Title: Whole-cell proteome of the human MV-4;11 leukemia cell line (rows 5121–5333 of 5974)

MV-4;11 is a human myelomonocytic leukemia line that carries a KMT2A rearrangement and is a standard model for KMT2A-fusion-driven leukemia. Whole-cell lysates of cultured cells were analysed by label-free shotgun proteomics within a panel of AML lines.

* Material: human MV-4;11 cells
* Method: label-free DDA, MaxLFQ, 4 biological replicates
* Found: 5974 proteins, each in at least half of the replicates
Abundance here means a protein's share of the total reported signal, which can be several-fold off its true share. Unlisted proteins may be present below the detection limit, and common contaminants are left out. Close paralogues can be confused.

Rank	Gene	Protein id	Protein	Amount (ppm)
5121	SLC12A2	P55011	Solute carrier family 12 member 2	6.1
5122	ATP2C1	P98194	Calcium-transporting ATPase type 2C member 1	6.1
5123	NUDT18	Q6ZVK8	8-oxo-dGDP phosphatase NUDT18	6.1
5124	POLR3F	Q9H1D9	DNA-directed RNA polymerase III subunit RPC6	6.1
5125	RCN3	Q96D15	Reticulocalbin-3	6.1
5126	SLC25A40	Q8TBP6	Mitochondrial glutathione transporter SLC25A40	6.1
5127	DHX40	Q8IX18	Probable ATP-dependent RNA helicase DHX40	6.1
5128	BRF1	Q92994	Transcription factor IIIB 90 kDa subunit	6.1
5129	CRCP	O75575	DNA-directed RNA polymerase III subunit RPC9	6.1
5130	STON1	Q9Y6Q2	Stonin-1	6
5131	PIGN	O95427	GPI ethanolamine phosphate transferase 1	6
5132	KATNB1	Q9BVA0	Katanin p80 WD40 repeat-containing subunit B1	6
5133	UNC5C	O95185	Netrin receptor UNC5C	6
5134	CHKB	Q9Y259	Choline/ethanolamine kinase	6
5135	SIKE1	Q9BRV8	Suppressor of IKBKE 1	6
5136	SMYD2	Q9NRG4	N-lysine methyltransferase SMYD2	6
5137	CHAC2	Q8WUX2	Glutathione-specific gamma-glutamylcyclotransferase 2	6
5138	CDCA2	Q69YH5	Cell division cycle-associated protein 2	6
5139	RNF138	Q8WVD3	E3 ubiquitin-protein ligase RNF138	6
5140	ESS2	Q96DF8	Splicing factor ESS-2 homolog	6
5141	NEDD1	Q8NHV4	Protein NEDD1	6
5142	AHR	P35869	Aryl hydrocarbon receptor	6
5143	FAM120B	Q96EK7	Constitutive coactivator of peroxisome proliferator-activated receptor gamma	6
5144	MSL1	Q68DK7	Male-specific lethal 1 homolog	6
5145	MAPK9	P45984	Mitogen-activated protein kinase 9	6
5146	LETMD1	Q6P1Q0	LETM1 domain-containing protein 1	5.9
5147	CD4	P01730	T-cell surface glycoprotein CD4	5.9
5148	MOB2	Q70IA6	MOB kinase activator 2	5.9
5149	TADA3	O75528	Transcriptional adapter 3	5.9
5150	GINS1	Q14691	DNA replication complex GINS protein PSF1	5.9
5151	CENPH	Q9H3R5	Centromere protein H	5.9
5152	WDR7	Q9Y4E6	WD repeat-containing protein 7	5.9
5153	NME6	O75414	Nucleoside diphosphate kinase 6	5.9
5154	CRBN	Q96SW2	Protein cereblon	5.9
5155	FAAP100	Q0VG06	Fanconi anemia core complex-associated protein 100	5.9
5156	MIS18A	Q9NYP9	Protein Mis18-alpha	5.9
5157	KANSL1	Q7Z3B3	KAT8 regulatory NSL complex subunit 1	5.9
5158	TPRG1L	Q5T0D9	Tumor protein p63-regulated gene 1-like protein	5.9
5159	AKT1S1	Q96B36	Proline-rich AKT1 substrate 1	5.9
5160	NEDD4	P46934	E3 ubiquitin-protein ligase NEDD4	5.9
5161	MPRIP	Q6WCQ1	Myosin phosphatase Rho-interacting protein	5.9
5162	BCL7A	Q4VC05	B-cell CLL/lymphoma 7 protein family member A	5.9
5163	ARNT	P27540	Aryl hydrocarbon receptor nuclear translocator	5.8
5164	COG8	Q96MW5	Conserved oligomeric Golgi complex subunit 8	5.8
5165	RASAL2	Q9UJF2	Ras GTPase-activating protein nGAP	5.8
5166	IFRD2	Q12894	Interferon-related developmental regulator 2	5.8
5167	RARS2	Q5T160	Probable arginine--tRNA ligase, mitochondrial	5.8
5168	LMO7	Q8WWI1	LIM domain only protein 7	5.8
5169	NCOA2	Q15596	Nuclear receptor coactivator 2	5.8
5170	UBE2B	P63146	Ubiquitin-conjugating enzyme E2 B	5.8
5171	SLC25A46	Q96AG3	Mitochondrial outer membrane protein SLC25A46	5.8
5172	DPH6	Q7L8W6	Diphthine--ammonia ligase	5.8
5173	METTL17	Q9H7H0	Ribosome assembly protein METTL17, mitochondrial	5.8
5174	BPHL	Q86WA6	Serine hydrolase BPHL	5.8
5175	BRMS1	Q9HCU9	Breast cancer metastasis-suppressor 1	5.8
5176	MYOF	Q9NZM1	Myoferlin	5.8
5177	LYSMD2	Q8IV50	LysM and putative peptidoglycan-binding domain-containing protein 2	5.8
5178	GNG2	P59768	Guanine nucleotide-binding protein G(I)/G(S)/G(O) subunit gamma-2	5.8
5179	CDIPT	O14735	CDP-diacylglycerol--inositol 3-phosphatidyltransferase	5.8
5180	NF1	P21359	Neurofibromin	5.7
5181	CHST11	Q9NPF2	Carbohydrate sulfotransferase 11	5.7
5182	ALOX12	P18054	Polyunsaturated fatty acid lipoxygenase ALOX12	5.7
5183	UGCG	Q16739	Ceramide glucosyltransferase	5.7
5184	PBX3	P40426	Pre-B-cell leukemia transcription factor 3	5.7
5185	SLC15A4	Q8N697	Solute carrier family 15 member 4	5.7
5186	GPR108	Q9NPR9	Protein GPR108	5.7
5187	FUT8	Q9BYC5	Alpha-(1,6)-fucosyltransferase	5.7
5188	KBTBD8	Q8NFY9	Kelch repeat and BTB domain-containing protein 8	5.7
5189	STARD7	Q9NQZ5	StAR-related lipid transfer protein 7, mitochondrial	5.7
5190	NECTIN1	Q15223	Nectin-1	5.7
5191	SLC27A2	O14975	Long-chain fatty acid transport protein 2	5.7
5192	KDM5A	P29375	Lysine-specific demethylase 5A	5.7
5193	RAB2B	Q8WUD1	Ras-related protein Rab-2B	5.7
5194	H1-0	P07305	Histone H1.0	5.7
5195	TNFAIP8	O95379	Tumor necrosis factor alpha-induced protein 8	5.7
5196	L3MBTL2	Q969R5	Lethal(3)malignant brain tumor-like protein 2	5.7
5197	CENPM	Q9NSP4	Centromere protein M	5.7
5198	WDR62	O43379	WD repeat-containing protein 62	5.7
5199	NSL1	Q96IY1	Kinetochore-associated protein NSL1 homolog	5.7
5200	C5orf22	Q49AR2	UPF0489 protein C5orf22	5.6
5201	GAS6	Q14393	Growth arrest-specific protein 6	5.6
5202	MED22	Q15528	Mediator of RNA polymerase II transcription subunit 22	5.6
5203	PARP10	Q53GL7	Protein mono-ADP-ribosyltransferase PARP10	5.6
5204	IQGAP3	Q86VI3	Ras GTPase-activating-like protein IQGAP3	5.6
5205	MICALL2	Q8IY33	MICAL-like protein 2	5.6
5206	AFG1L	Q8WV93	AFG1-like ATPase	5.6
5207	PRKAR2B	P31323	cAMP-dependent protein kinase type II-beta regulatory subunit	5.6
5208	LHPP	Q9H008	Phospholysine phosphohistidine inorganic pyrophosphate phosphatase	5.6
5209	ADSS1	Q8N142	Adenylosuccinate synthetase isozyme 1	5.6
5210	WDR73	Q6P4I2	Integrator complex assembly factor WDR73	5.6
5211	CAMKK2	Q96RR4	Calcium/calmodulin-dependent protein kinase kinase 2	5.6
5212	NAB2	Q15742	NGFI-A-binding protein 2	5.6
5213	MAD2L2	Q9UI95	Mitotic spindle assembly checkpoint protein MAD2B	5.6
5214	ADARB1	P78563	Double-stranded RNA-specific editase 1	5.6
5215	DOT1L	Q8TEK3	Histone-lysine N-methyltransferase, H3 lysine-79 specific	5.6
5216	TRNAU1AP	Q9NX07	tRNA selenocysteine 1-associated protein 1	5.6
5217	ADGRE2	Q9UHX3	Adhesion G protein-coupled receptor E2	5.5
5218	SP110	Q9HB58	Sp110 nuclear body protein	5.5
5219	OMA1	Q96E52	Metalloendopeptidase OMA1, mitochondrial	5.5
5220	SLC25A29	Q8N8R3	Mitochondrial basic amino acids transporter	5.5
5221	ERICH1	Q86X53	Glutamate-rich protein 1	5.5
5222	ATP23	Q9Y6H3	Mitochondrial inner membrane protease ATP23 homolog	5.5
5223	SFMBT2	Q5VUG0	Scm-like with four MBT domains protein 2	5.5
5224	SPRYD7	Q5W111	SPRY domain-containing protein 7	5.5
5225	FAM234A	Q9H0X4	Protein FAM234A	5.5
5226	B3GALT6	Q96L58	Beta-1,3-galactosyltransferase 6	5.5
5227	ATG9A	Q7Z3C6	Autophagy-related protein 9A	5.5
5228	PTPMT1	Q8WUK0	Phosphatidylglycerophosphatase and protein-tyrosine phosphatase 1	5.5
5229	PRKRIP1	Q9H875	PRKR-interacting protein 1	5.5
5230	L3MBTL3	Q96JM7	Lethal(3)malignant brain tumor-like protein 3	5.5
5231	RNF220	Q5VTB9	E3 ubiquitin-protein ligase RNF220	5.5
5232	IQCB1	Q15051	IQ calmodulin-binding motif-containing protein 1	5.5
5233	ALG11	Q2TAA5	GDP-Man:Man(3)GlcNAc(2)-PP-Dol alpha-1,2-mannosyltransferase	5.5
5234	AURKA	O14965	Aurora kinase A	5.5
5235	GAB2	Q9UQC2	GRB2-associated-binding protein 2	5.5
5236	CAVIN1	Q6NZI2	Caveolae-associated protein 1	5.5
5237	SLC39A6	Q13433	Zinc transporter ZIP6	5.4
5238	MGA	Q8IWI9	MAX gene-associated protein	5.4
5239	NEMP1	O14524	Nuclear envelope integral membrane protein 1	5.4
5240	VPS13D	Q5THJ4	Intermembrane lipid transfer protein VPS13D	5.4
5241	CDKN2AIPNL	Q96HQ2	CDKN2AIP N-terminal-like protein	5.4
5242	TFPT	P0C1Z6	TCF3 fusion partner	5.4
5243	CMBL	Q96DG6	Carboxymethylenebutenolidase homolog	5.4
5244	CUEDC2	Q9H467	CUE domain-containing protein 2	5.4
5245	MTG1	Q9BT17	Mitochondrial ribosome-associated GTPase 1	5.4
5246	TMEM259	Q4ZIN3	Membralin	5.4
5247	BMP2K	Q9NSY1	BMP-2-inducible protein kinase	5.4
5248	ARL2BP	Q9Y2Y0	ADP-ribosylation factor-like protein 2-binding protein	5.4
5249	TANK	Q92844	TRAF family member-associated NF-kappa-B activator	5.3
5250	ATF7IP	Q6VMQ6	Activating transcription factor 7-interacting protein 1	5.3
5251	ADGRA2	Q96PE1	Adhesion G protein-coupled receptor A2	5.3
5252	TENT4B	Q8NDF8	Terminal nucleotidyltransferase 4B	5.3
5253	PPP3CC	P48454	Serine/threonine-protein phosphatase 2B catalytic subunit gamma isoform	5.3
5254	DYM	Q7RTS9	Dymeclin	5.3
5255	TOMM6	Q96B49	Mitochondrial import receptor subunit TOM6 homolog	5.3
5256	TBC1D10A	Q9BXI6	TBC1 domain family member 10A	5.3
5257	UQCC6	Q69YU5	Ubiquinol-cytochrome c reductase complex assembly factor 6	5.3
5258	TUBGCP6	Q96RT7	Gamma-tubulin complex component 6	5.3
5259	GFER	P55789	FAD-linked sulfhydryl oxidase ALR	5.3
5260	FPGT	O14772	Fucose-1-phosphate guanylyltransferase	5.3
5261	ATR	Q13535	Serine/threonine-protein kinase ATR	5.3
5262	TOR3A	Q9H497	Torsin-3A	5.2
5263	HABP2	Q14520	Factor VII-activating protease	5.2
5264	TMEM68	Q96MH6	DGAT1/2-independent enzyme synthesizing storage lipids	5.2
5265	VARS2	Q5ST30	Valine--tRNA ligase, mitochondrial	5.2
5266	PACC1	Q9H813	Proton-activated chloride channel	5.2
5267	DUS2	Q9NX74	tRNA-dihydrouridine(20) synthase [NAD(P)+]-like	5.2
5268	CTSH	P09668	Pro-cathepsin H	5.2
5269	TEC	P42680	Tyrosine-protein kinase Tec	5.2
5270	VHL	P40337	von Hippel-Lindau disease tumor suppressor	5.2
5271	LIG4	P49917	DNA ligase 4	5.2
5272	DNAJC1	Q96KC8	DnaJ homolog subfamily C member 1	5.2
5273	LCMT2	O60294	tRNA wybutosine-synthesizing protein 4	5.2
5274	KIF14	Q15058	Kinesin-like protein KIF14	5.2
5275	NPEPL1	Q8NDH3	Probable aminopeptidase NPEPL1	5.2
5276	RBL1	P28749	Retinoblastoma-like protein 1	5.2
5277	AP4B1	Q9Y6B7	AP-4 complex subunit beta-1	5.2
5278	MMAA	Q8IVH4	Methylmalonic aciduria type A protein, mitochondrial	5.2
5279	VPS50	Q96JG6	Syndetin	5.2
5280	FYB1	O15117	FYN-binding protein 1	5.2
5281	CTNND1	O60716	Catenin delta-1	5.2
5282	ATG101	Q9BSB4	Autophagy-related protein 101	5.2
5283	PAPOLG	Q9BWT3	Poly(A) polymerase gamma	5.2
5284	TOP3B	O95985	DNA topoisomerase 3-beta-1	5.2
5285	KANSL3	Q9P2N6	KAT8 regulatory NSL complex subunit 3	5.2
5286	KLF13	Q9Y2Y9	Krueppel-like factor 13	5.1
5287	ZDHHC5	Q9C0B5	Palmitoyltransferase ZDHHC5	5.1
5288	RICTOR	Q6R327	Rapamycin-insensitive companion of mTOR	5.1
5289	EPC1	Q9H2F5	Enhancer of polycomb homolog 1	5.1
5290	ZNF292	O60281	Zinc finger protein 292	5.1
5291	NAA30	Q147X3	N-alpha-acetyltransferase 30	5.1
5292	YAF2	Q8IY57	YY1-associated factor 2	5.1
5293	NOMO1	Q15155	BOS complex subunit NOMO1	5.1
5294	TMEM128	Q5BJH2	Transmembrane protein 128	5.1
5295	ABCB8	Q9NUT2	Mitochondrial potassium channel ATP-binding subunit	5.1
5296	SDHAF3	Q9NRP4	Succinate dehydrogenase assembly factor 3, mitochondrial	5.1
5297	RIOK3	O14730	Serine/threonine-protein kinase RIO3	5.1
5298	PUS10	Q3MIT2	tRNA pseudouridine synthase Pus10	5.1
5299	AMFR	Q9UKV5	E3 ubiquitin-protein ligase AMFR	5.1
5300	GBP2	P32456	Guanylate-binding protein 2	5.1
5301	MON1B	Q7L1V2	Vacuolar fusion protein MON1 homolog B	5.1
5302	ENOSF1	Q7L5Y1	Mitochondrial enolase superfamily member 1	5.1
5303	MED13L	Q71F56	Mediator of RNA polymerase II transcription subunit 13-like	5
5304	PTGIS	Q16647	Prostacyclin synthase	5
5305	LLGL1	Q15334	Lethal(2) giant larvae protein homolog 1	5
5306	RAD54L2	Q9Y4B4	Helicase ARIP4	5
5307	ATP11B	Q9Y2G3	Phospholipid-transporting ATPase IF	5
5308	C19orf47	Q8N9M1	Uncharacterized protein C19orf47	5
5309	ACP2	P11117	Lysosomal acid phosphatase	5
5310	SMDT1	Q9H4I9	Essential MCU regulator, mitochondrial	5
5311	MOCS3	O95396	Adenylyltransferase and sulfurtransferase MOCS3	5
5312	ZFYVE1	Q9HBF4	Zinc finger FYVE domain-containing protein 1	5
5313	GTPBP3	Q969Y2	5-taurinomethyluridine-[tRNA] synthase subunit GTPB3, mitochondrial	5
5314	TOR2A	Q5JU69	Torsin-2A	5
5315	PXMP2	Q9NR77	Peroxisomal membrane protein 2	5
5316	ZFAND2B	Q8WV99	AN1-type zinc finger protein 2B	5
5317	ZDHHC3	Q9NYG2	Palmitoyltransferase ZDHHC3	5
5318	SFT2D3	Q587I9	Vesicle transport protein SFT2C	5
5319	NCBP2AS2	Q69YL0	Protein NCBP2AS2	5
5320	NISCH	Q9Y2I1	Nischarin	5
5321	ARHGEF40	Q8TER5	Rho guanine nucleotide exchange factor 40	4.9
5322	MSMO1	Q15800	Methylsterol monooxygenase 1	4.9
5323	RUSF1	Q96GQ5	RUS family member 1	4.9
5324	TAF8	Q7Z7C8	Transcription initiation factor TFIID subunit 8	4.9
5325	YY1AP1	Q9H869	YY1-associated protein 1	4.9
5326	PDCL	Q13371	Phosducin-like protein	4.9
5327	SEC14L1	Q92503	SEC14-like protein 1	4.9
5328	UBIAD1	Q9Y5Z9	UbiA prenyltransferase domain-containing protein 1	4.9
5329	WEE1	P30291	Wee1-like protein kinase	4.9
5330	YIF1A	O95070	Protein YIF1A	4.9
5331	NME7	Q9Y5B8	Nucleoside diphosphate kinase homolog 7	4.9
5332	SLC25A32	Q9H2D1	Solute carrier family 25 member 32	4.9
5333	TRAPPC6A	O75865	Trafficking protein particle complex subunit 6A	4.9